# Probable DNA-directed RNA polymerases I, II, and III subunit RPABC2 (rpb-6) in Caenorhabditis elegans

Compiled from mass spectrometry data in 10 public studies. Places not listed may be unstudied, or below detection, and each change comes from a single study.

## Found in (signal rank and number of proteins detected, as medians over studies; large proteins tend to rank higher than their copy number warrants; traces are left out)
- whole organism; rank 1300 of 4800 (2 studies, 990 to 1700)
- gonad; rank 1100 of 2500 (1 study)
- whole body; rank 1700 of 5100 (4 studies, 1100 to 4300)
- adult worm; rank 1200 of 1900 (1 study)
- whole animal; rank 1800 of 4300 (1 study)

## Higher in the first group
- adult day 10 vs adult day 1, in single whole adult Caenorhabditis elegans worms: quantified only in Day 10 (n=10)
- added Hsp17 vs no added chaperone, in soluble fraction of lysate from non-synchronized hsp-17 deletion Caenorhabditis elegans heated at 37 °C: 1.7× (n=4)
- added Sip1 vs no added chaperone, in soluble fraction of lysate from non-synchronized hsp-17 deletion Caenorhabditis elegans heated at 37 °C: 1.7× (n=4)

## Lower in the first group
- day 15 vs day 1 of adulthood, wild type, in whole adult C. elegans worms: 3× (n=4)
- adult day 12 vs adult day 2, both control RNAi, in whole adult Caenorhabditis elegans worms fed E. coli HT115: 2.3× (n=5)
- metformin (100 mM) vs untreated, in wild-type worms, in whole wild-type Caenorhabditis elegans worms grown on E. coli: 1.7× (n=3)

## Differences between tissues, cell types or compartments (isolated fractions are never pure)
- gonad vs intestine, single-worm tissue, in Caenorhabditis elegans: 6.7× higher (n=6)
- gonad vs intestine, tissue pooled from five worms, in Caenorhabditis elegans: 3.2× higher (n=4)
- gonad vs intestine, in Caenorhabditis elegans: 7.7× higher (n=3)